**Oryza sativa Os04g0683800 (OSJNBa0088H09.3 protein)**

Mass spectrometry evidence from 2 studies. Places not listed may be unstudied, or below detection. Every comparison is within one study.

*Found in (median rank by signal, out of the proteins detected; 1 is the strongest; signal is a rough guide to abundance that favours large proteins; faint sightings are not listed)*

seed [#1700 of 6000 (1 study)]
shoot [#2500 of 4300 (1 study)]
leaf [#4300 of 7800 (1 study)]

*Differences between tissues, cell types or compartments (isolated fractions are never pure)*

Oryza sativa | seed vs leaf | 3.6-fold higher (n=3)